# TEP1, Telomerase protein component 1 in Homo sapiens

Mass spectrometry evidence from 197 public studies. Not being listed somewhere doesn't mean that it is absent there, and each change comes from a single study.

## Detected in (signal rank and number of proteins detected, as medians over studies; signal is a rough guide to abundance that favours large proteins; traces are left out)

  enteroids	rank 380 of 6300 (1 study)
  OV81.2 cells	rank 900 of 7200 (1 study)
  appendix	rank 500 of 2000 (1 study)
  intestinal organoid monolayers (Homo sapiens with microbial community)	rank 1100 of 6300 (1 study)
  CD34+ hematopoietic stem/progenitor cells	rank 1100 of 7000 (1 study)
  bone marrow-derived mesenchymal stromal cells	rank 350 of 650 (1 study)
  thyroid	rank 710 of 1900 (1 study)
  OV231 cells	rank 1500 of 7200 (1 study)
  gingival fibroblasts (Homo sapiens with Human alphaherpesvirus 1)	rank 1300 of 5200 (1 study)
  pleura	rank 1400 of 5500 (1 study)
  lymph node	rank 870 of 2000 (1 study)
  pancreatic stroma	rank 1400 of 5300 (1 study)
  THP-1 macrophages (Homo sapiens with Vaccinia virus)	rank 1800 of 7200 (1 study)
  HPAF-II cells	rank 1000 of 1900 (1 study)
  D283 Med cells	rank 2400 of 9600 (1 study)
  hepatic stellate cells	rank 2000 of 6400 (1 study)
  mesenchymal stem cells	rank 2100 of 6900 (2 studies, 1000 to 3200)
  renal proximal tubular epithelial cells (Homo sapiens with BK polyomavirus)	rank 2200 of 7500 (1 study)
  articular chondrocytes	rank 2200 of 7200 (1 study)
  renal proximal tubular epithelial cells	rank 2300 of 7500 (1 study)
  kidney tubular epithelial cells	rank 2500 of 9200 (1 study)
  intestinal epithelial cell monolayers	rank 2000 of 5500 (1 study)
  bronchial epithelial cells	rank 1900 of 4600 (2 studies, 1300 to 2400)
  colon goblet cells	rank 2300 of 6800 (1 study)
  intestine	rank 1500 of 2600 (1 study)
  soleus muscle	rank 2300 of 5800 (1 study)
  fibroblasts (Homo sapiens with Murine respirovirus)	rank 2600 of 7300 (1 study)
  fibroblasts	rank 2600 of 7300 (1 study)
  colon mucosa	rank 2100 of 4600 (2 studies, 1300 to 2900)
  LS180 cells	rank 3300 of 11000 (1 study)
  bronchial epithelial cells (Homo sapiens with Severe acute respiratory syndrome coronavirus 2)	rank 2300 of 5400 (1 study)
  MRC-5 cells (Homo sapiens with Simian adenovirus Y25 with Severe acute respiratory syndrome coronavirus 2)	rank 2500 of 5900 (1 study)
  MRC-5 cells	rank 2500 of 5900 (1 study)
  chronic lymphocytic leukemia cells	rank 1800 of 3000 (1 study)
  skin fibroblasts	rank 2800 of 7300 (2 studies, 1400 to 4200)
  lung microvascular endothelial cells	rank 2200 of 4600 (1 study)
  valve interstitial cells	rank 2900 of 7600 (1 study)
  cultured breast cell line	rank 2900 of 6900 (1 study)
  THP-1 macrophages	rank 2800 of 6300 (2 studies, 1700 to 3800)
  mesangial cells	rank 2900 of 6800 (1 study)
  SCaBER cells	rank 2600 of 5400 (1 study)
  bronchial epithelial cells (Homo sapiens with Severe acute respiratory syndrome-related coronavirus)	rank 2600 of 5400 (1 study)
  3D bone model	rank 2000 of 3300 (1 study)
  hTERT RPE-1 cells	rank 3100 of 7800 (2 studies, 2900 to 3300)
  1321N1 cells	rank 3700 of 11000 (1 study)
  lung	rank 3600 of 9800 (2 studies, 2700 to 4500)
  transplanted colon organoids	rank 2500 of 4700 (1 study)
  urothelial cells	rank 3200 of 7500 (1 study)
  pancreas	rank 2900 of 6300 (2 studies, 2300 to 3500)
  AML blasts	rank 2600 of 5000 (1 study)
  urothelial cells (Homo sapiens with BK polyomavirus)	rank 3200 of 7500 (1 study)
  synovial membrane	rank 3100 of 7000 (1 study)
  organotypic epidermis	rank 3100 of 6700 (1 study)
  dermal fibroblasts	rank 2900 of 5700 (3 studies, 2100 to 3200)
  OCI-Ly1 cells	rank 3400 of 7900 (1 study)
  OVCAR-3 cells	rank 3600 of 8700 (2 studies, 910 to 6200)
  NCI-H2030 cells	rank 3100 of 6500 (2 studies, 1500 to 4700)
  RC-K8 cells	rank 3400 of 7800 (1 study)
  keratinocytes	rank 2400 of 3800 (1 study)
  synovial fibroblasts	rank 3000 of 6000 (1 study)
  T cells	rank 2600 of 4400 (1 study)
  RPTEC/TERT1 cells	rank 2500 of 4000 (1 study)
  LS1034 cells	rank 3500 of 7900 (1 study)
  SK-MEL-28 cells	rank 4100 of 11000 (1 study)
  MDA-MB-468 cells	rank 3300 of 6700 (3 studies, 2200 to 3600)
  BT-20 cells	rank 3600 of 8100 (1 study)
  colon	rank 2700 of 4400 (5 studies, 2300 to 4700)
  ARPE-19 cells	rank 3700 of 8300 (1 study)
  HUVEC	rank 3600 of 7700 (2 studies, 2700 to 4400)
  cancer-associated fibroblasts	rank 3400 of 6700 (2 studies, 3200 to 3600)
  ileum	rank 2500 of 3500 (1 study)
  intermediate monocytes	rank 2700 of 4100 (1 study)
  jejunal mucosa	rank 3300 of 6400 (1 study)
  colorectal tumor	rank 3800 of 8000 (2 studies, 3300 to 4300)
  bile duct	rank 2900 of 4600 (1 study)
  CD8+ CAR-T cells	rank 3400 of 6400 (1 study)
  brain microvascular endothelial cells	rank 3400 of 6500 (2 studies, 3100 to 3700)
  Calu-3 cells (Homo sapiens with Severe acute respiratory syndrome coronavirus 2)	rank 3700 of 7500 (2 studies)
  pancreatic tumor	rank 3900 of 8200 (2 studies, 3100 to 4700)
  iPSC-derived macrophages	rank 3200 of 5300 (3 studies, 2100 to 3500)
  liver	rank 3400 of 6000 (2 studies, 2800 to 4000)
  pancreatic islets	rank 3000 of 4700 (1 study)
  placenta barrier model	rank 3700 of 7000 (1 study)
  MM.1S cells	rank 3700 of 6900 (2 studies, 3600 to 3800)
  cancer cell lines	rank 3600 of 6600 (1 study)
  dermal lymphatic endothelial cells	rank 3100 of 4600 (1 study)
  HFFF-TERT fibroblasts (Homo sapiens with Human betaherpesvirus 5)	rank 4000 of 7800 (1 study)
  patient-derived tumoroids	rank 3700 of 6600 (1 study)
  cultured adipocytes	rank 3500 of 6000 (1 study)
  U2OS cells	rank 4000 of 7500 (6 studies, 2000 to 5000)
  HFFF2 cells	rank 3800 of 6700 (1 study)
  kidney tubules	rank 3300 of 5000 (1 study)
  monocyte-derived macrophages	rank 3600 of 5800 (2 studies, 3200 to 3900)
  liver sinusoidal endothelial cells	rank 3900 of 6800 (1 study)
  breast tumor	rank 3800 of 6700 (1 study)
  Huh7 cells	rank 4900 of 11000 (1 study)
  iPSC-derived microglia	rank 3900 of 6700 (2 studies, 3400 to 4300)
  jejunal enterocytes	rank 3700 of 6200 (1 study)
  A549 cells (Homo sapiens with Simian adenovirus Y25 with Severe acute respiratory syndrome coronavirus 2)	rank 3800 of 6400 (1 study)
  T47D cells	rank 3600 of 5600 (1 study)
  bone marrow mesenchymal stromal cells	rank 3700 of 5800 (1 study)
  craniopharyngioma	rank 3600 of 5300 (1 study)
  liver metastasis	rank 4100 of 7000 (1 study)
  colon organoids	rank 4300 of 7500 (1 study)
  SK-BR-3 cells	rank 3700 of 5600 (1 study)
  NCI-H929 cells	rank 4600 of 8500 (1 study)
  liver endothelial cells	rank 4600 of 8400 (1 study)
  22Rv1 cells	rank 4300 of 7300 (1 study)
  melanoma cells	rank 4300 of 7400 (1 study)
  adrenal gland	rank 4100 of 6900 (2 studies, 4100 to 4200)
  endothelial colony forming cells	rank 4600 of 8300 (1 study)
  CD4+ T cells	rank 4400 of 7700 (2 studies, 4000 to 4800)
  SW1990 cells	rank 4200 of 7000 (1 study)
  cultured cancer cells	rank 4600 of 8300 (1 study)
  A549-hACE2 cells	rank 4200 of 6700 (1 study)
  KYSE-270 cells	rank 4600 of 8300 (1 study)
  HaCaT cells	rank 4800 of 9000 (2 studies, 3900 to 5800)
  head and neck squamous cell carcinoma tumor	rank 4900 of 9200 (1 study)
  DAOY cells	rank 4300 of 7000 (1 study)
  metastatic pancreatic ductal adenocarcinoma tumor	rank 4300 of 7000 (1 study)
  jejunal enteroids	rank 4200 of 6700 (1 study)
  colorectal cancer organoids	rank 4100 of 6400 (1 study)
  tumor	rank 4100 of 6200 (1 study)
  TT cells	rank 4700 of 8100 (1 study)
  A549-hACE2 cells (Homo sapiens with Severe acute respiratory syndrome coronavirus 2)	rank 4300 of 6700 (1 study)
  AsPC-1 cells	rank 4300 of 6700 (1 study)
  HEK293 cells	rank 5500 of 11000 (1 study)
  GP2d cells	rank 4400 of 6700 (1 study)
  SU.86.86 cells	rank 4700 of 7900 (1 study)
  MD55A3 cells	rank 4700 of 7700 (1 study)
  cardiac organoids	rank 4300 of 6600 (1 study)
  HFFF2 cells (Homo sapiens with Human betaherpesvirus 5)	rank 4400 of 6800 (1 study)
  COR-L24 cells	rank 5000 of 8500 (1 study)
  HT-1080 cells	rank 5100 of 8900 (1 study)
  MDA-MB-231 cells	rank 5000 of 8500 (6 studies, 1200 to 6400)
  blood outgrowth endothelial cells	rank 5000 of 8300 (1 study)
  dermal microvascular endothelial cells	rank 4400 of 6500 (1 study)
  SaOS-2 cells	rank 4600 of 7000 (1 study)
  iPSC-derived endothelial cells	rank 4500 of 6700 (1 study)
  cholangiocytes	rank 4800 of 7500 (1 study)
  A375 cells	rank 5300 of 9000 (1 study)
  A549 cells	rank 5100 of 8100 (7 studies, 3900 to 6000)
  brain endothelial cells	rank 5200 of 8500 (1 study)
  NCI-H1568 cells	rank 4800 of 7200 (1 study)
  HCT116 cells	rank 5400 of 9000 (3 studies, 4100 to 6000)
  lung endothelial cells	rank 5300 of 8500 (1 study)
  kidney endothelial cells	rank 5300 of 8500 (1 study)
  1BR3-hTERT cells	rank 5000 of 7400 (1 study)
  HT-29 cells	rank 5700 of 9400 (2 studies, 5400 to 5900)
  HFFF-TERT fibroblasts (Homo sapiens with human cytomegalovirus)	rank 5000 of 7300 (1 study)
  SW1463 cells	rank 5500 of 8600 (1 study)
  A549 cells (Homo sapiens with Influenza A virus)	rank 5600 of 8800 (2 studies, 5600 to 5700)
  aortic endothelial cells	rank 5700 of 8600 (1 study)
  PSN1 cells	rank 5800 of 8900 (1 study)
  cardiac endothelial cells	rank 5700 of 8400 (1 study)
  JJN-3 cells	rank 5700 of 8400 (1 study)
  PC-3 cells	rank 6100 of 9000 (1 study)

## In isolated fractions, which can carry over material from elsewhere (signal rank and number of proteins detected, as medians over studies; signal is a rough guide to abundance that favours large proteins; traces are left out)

  adipocytes, extracellular vesicles	rank 88 of 920 (1 study)
  AGS cells, extracellular vesicles	rank 180 of 1400 (1 study)
  AGS cells, extracellular vesicles (Homo sapiens with Helicobacter pylori)	rank 290 of 1600 (1 study)
  T47D cells, mitochondria	rank 340 of 2100 (1 study)
  metastatic melanoma tissue, extracellular vesicles	rank 720 of 6000 (1 study)

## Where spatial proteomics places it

  nucleus	U2OS cells, NCI-H1975 cells, NCI-H2009 cells

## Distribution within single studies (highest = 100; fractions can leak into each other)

  pleura cancer cell lines 100, pancreas cancer cell lines 63, stomach cancer cell lines 58, thyroid cancer cells 55, down to prostate cancer cell lines 20
  HCC70 cells 100, SK-BR-3 cells 67, HCC1954 cells 64, HCC1937 cells 61, down to HCC1187 cells 30
  MDA-MB-468 cells 100, BT-549 cells 64, HCC1937 cells 63, MDA-MB-231 cells 60, down to HCC1599 cells 43
  hepatocytes 100, hepatic stellate cells 31, Kupffer cells 11, liver sinusoidal endothelial cells 5
  TALL-104 cells 100, COG-LL-356h cells 84, CCRF-SB cells 71, MHH-CALL-2 cells 50, down to A3 cells 13
  HUVEC 100, iPSC-derived endothelial cells 34, induced pluripotent stem cells 5
  T47D cells mitochondria 100, MCF-12F cells mitochondria 27, MDA-MB-231 cells mitochondria 9

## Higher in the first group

  gefitinib (48 h) vs untreated, both with control siRNA — human A431 epidermoid carcinoma cells — 1.4× (n=3)
  gefitinib (48 h) vs untreated, both with BCL6 siRNA — human A431 epidermoid carcinoma cells — 1.3× (n=3)
  osteogenic induction for 14 days vs growth medium (day 0), mock control cells — human ASC/TERT1 adipose-derived mesenchymal stem cells carrying an empty vector — 2.1× (n=3)
  osteogenic induction for 14 days vs growth medium (day 0), control shRNA cells — human ASC/TERT1 adipose-derived mesenchymal stem cells carrying a control shRNA vector — 2.1× (n=3)
  SARS-CoV-2 infection (24 h) vs mock — human Calu-3 cells — 1.6× (n=3)
  differentiated cells vs stem cells — differentiated epithelial cells of human colon organoids grown in vitro vs stem cells of human colon organoids grown in vitro — 1.8× (n=3)
  gefitinib-resistant HCC827/GR vs parental HCC827 — human HCC827 lung adenocarcinoma cells — 1.7× (n=3)
  TGFB1 (10 ng/mL, 48 h) vs untreated — human HCCLM3 hepatocellular carcinoma cells — quantified only in TGFB1 (n=3)
  auxin-induced UPF1 depletion (6 h) vs DMSO — human HCT116 cells with auxin-inducible degron-tagged UPF1 — 2× (n=4)
  auxin-induced UPF1 depletion (12 h) vs DMSO — human HCT116 cells with auxin-inducible degron-tagged UPF1 — 3.1× (n=3)
  auxin-induced UPF1 depletion (15 h) vs DMSO — human HCT116 cells with auxin-inducible degron-tagged UPF1 — 3.2× (n=5)
  auxin-induced UPF1 depletion (18 h) vs DMSO — human HCT116 cells with auxin-inducible degron-tagged UPF1 — 2.8× (n=5)
  auxin-induced UPF1 depletion (24 h) vs DMSO — human HCT116 cells with auxin-inducible degron-tagged UPF1 — 2.4× (n=4)
  testosterone, follistatin and myokine cocktail combined vs untreated — human embryonic stem cell-derived skeletal muscle myotubes (GENEA016 line) differentiated in culture — 2.3× (n=3)
  follistatin vs untreated — human embryonic stem cell-derived skeletal muscle myotubes (GENEA016 line) differentiated in culture — 2× (n=3)
  PHD2 and GSTP1 double knockout vs control — human HT29 colorectal cancer cells — 1.7× (n=3)
  replicative senescence vs proliferative cells — human IMR90 lung fibroblasts — 1.5× (n=4)
  iPSC-derived endothelial cells (day 21) vs undifferentiated iPSCs — human iPSC-derived endothelial cells vs human induced pluripotent stem cells — 5.8× (n=3)
  day 17 of differentiation vs day 0 — human induced pluripotent stem cells differentiated into keratinocytes in culture — 2.1× (n=5)
  apical-out suspension culture vs Matrigel culture, both in differentiation medium for 6 days — human jejunal enteroids derived from adult stem cells — 2.3× (n=4)
  pitavastatin (24 h) vs DMSO, in BRAF-inhibitor resistant cells — human K029A melanoma cells — 1.4× (n=3)
  chronic BRAF-inhibitor resistant vs parental, both DMSO-treated — human K029A melanoma cells — 1.9× (n=3)
  pitavastatin (24 h) vs DMSO, in LacZ-expressing cells — chronically BRAF-inhibitor adapted human K029A melanoma cells — 1.6× (n=3)
  palbociclib (7 days) vs DMSO, in serum-containing medium — human MDA-MB-231 breast cancer cells — 1.6× (n=2)
  palbociclib (7 days) vs DMSO, serum-free medium for the last 24 h — human MDA-MB-231 breast cancer cells — 1.5× (n=3)
  ZNF217 knockout vs wild type — human RC-K8 lymphoma cell clones — 1.9× (n=4)
  day 3 vs day 0 of neuronal induction, 2D culture — human ReNcell neural stem cells differentiated into neurons — 1.7× (n=2)
  day 8 vs day 0 of neuronal induction, 2D culture — human ReNcell neural stem cells differentiated into neurons — 2.3× (n=2)
  day 18 vs day 0 of neuronal induction, 2D culture — human ReNcell neural stem cells differentiated into neurons — 2× (n=2)
  palbociclib alone (enlarged) vs palbociclib plus Torin1 for 6 days — human RPE1 cells arrested in G1 with palbociclib — 1.4× (n=3)
  CTCF degradation by IAA (48 h) vs untreated — human SEM B-cell acute lymphoblastic leukemia cells carrying an auxin-inducible degron on CTCF — 1.7× (n=3)
  acidic pH 6.4 vs pH 7.4, both in hypoxia — human SW1222 colorectal cancer cells — 1.8× (n=3)
  40 nM bis-HTE-dd-cGAMP for 18 h vs untreated — human THP-1 monocytic cells — 1.7× (n=4)
  tRNALeu(TAA) transfection vs no tRNA, both with 100 nM camptothecin — human TOV-112D ovarian cancer cells treated with transfection reagent — 1.8× (n=3)
  Nutlin-3a (24 h) vs DMSO, in parental cells — human U2OS osteosarcoma cells — 1.6× (n=10)
  Nutlin-3a (24 h) vs DMSO, in RFX7 knock-out cells — human U2OS osteosarcoma cells — 1.6× (n=10)

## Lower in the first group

  FBL knockdown vs scrambled control, 48 h — cultured human cells — 1.4× (n=3)
  CB039 (24 h) vs DMSO — human HCT-116 colon cancer cells — quantified only in DMSO (n=4)
  DMAG-17 (3 days) vs untreated — proliferative early-passage human IMR90 lung fibroblasts — 1.8× (n=3)
  day 10 vs day 0 of neuronal differentiation — H9 human embryonic stem cells differentiating into induced neurons by NGN2 induction — 1.5× (n=2)
  day 12 vs day 0 of neuronal differentiation — H9 human embryonic stem cells differentiating into induced neurons by NGN2 induction — 1.3× (n=2)
  pitavastatin plus GGPP vs pitavastatin alone, in BRAF-inhibitor resistant cells — human K029A melanoma cells — 1.4× (n=3)
  compound T (48 h) vs DMSO — human LNCaP cells — 2.4× (n=3)
  large cell neuroendocrine carcinoma vs adenocarcinoma — early-stage non-small cell lung cancer tumours — 1.5× (n=10)
  doxycycline-induced expanded PABPN1 (Ala16) vs vehicle — cytosolic fraction of human MB135 myoblasts with inducible PABPN1 Ala16 — 1.7× (n=3)
  long-term estrogen-deprived (LTED) vs parental, both serum-starved and unstimulated — human MCF7 breast cancer cells — quantified only in parental 0 min (n=3)
  compound T (48 h) vs DMSO — human PC3 cells — 2.1× (n=3)
  diclofenac (6 h) vs untreated — primary human hepatocytes in culture — 1.8× (n=3)
  JNJ-64619178 plus indisulam (96 h) vs DMSO — human PSN1 pancreatic cancer cells — 3.1× (n=8)
  rosiglitazone vs DMSO (8 days) — in vitro differentiated human SGBS adipocytes — 1.5× (n=3)
  10 µM TCBPA vs DMSO (8 days) — in vitro differentiated human SGBS adipocytes — 1.5× (n=4)
  32 °C vs 37 °C in non-silencing control cells — human U-2 OS osteosarcoma cells — quantified only in control 37 °C (n=4)
  32 °C vs 37 °C in CPSF6 knockdown cells — human U-2 OS osteosarcoma cells — 3.1× (n=4)

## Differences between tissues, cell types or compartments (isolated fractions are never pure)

  late vs early endosomes, infected without amphotericin B — Homo sapiens A549 cells — 2.5× higher (n=3)
  adipocyte-fraction EVs vs stromal vascular fraction EVs — Homo sapiens extracellular vesicles — 30× higher (n=11)
  nucleus vs cytosol, resting cells — Homo sapiens CD4+ T cells — 3.3× lower (n=3)
  membrane/organelle fraction vs cytosol, resting cells — Homo sapiens CD4+ T cells — 2.5× lower (n=3)
  cultured fibroblasts vs cultured keratinocytes — Homo sapiens — 11× higher (n=5)
  supermeres vs extracellular vesicle pellet, 3D culture — conditioned medium of human DiFi colorectal cancer cells — quantified only in EV pellet 3D (n=3)
  immortalized HCMEC/D3 cells vs primary HBMVEC — Homo sapiens — 1.8× lower (n=3)
  hepatic stellate cells vs hepatocytes — Homo sapiens — 2.6× lower (n=3)
  HUVECs vs iPSCs — Homo sapiens — 20× higher (n=3)
  liver sinusoidal endothelial cells vs hepatocytes — Homo sapiens — 15× lower (n=3)
  fibroblast-like synoviocytes vs mesenchymal stromal cells — Homo sapiens — 2× higher (n=5)

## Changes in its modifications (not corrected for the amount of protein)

  S397 phosphorylation (Q99973): RICTOR shRNA vs scrambled shRNA, both not irradiated — human ACHN kidney cancer cells with RICTOR shRNA vs human ACHN kidney cancer cells with scrambled shRNA — 1.8× lower (n=4)
  S397 phosphorylation (Q99973): kinase-dead DYRK1A(K188R)-SFB vs wild-type DYRK1A-SFB overexpression — human RPE-1 retinal pigment epithelial cells — 2.2× higher (n=4)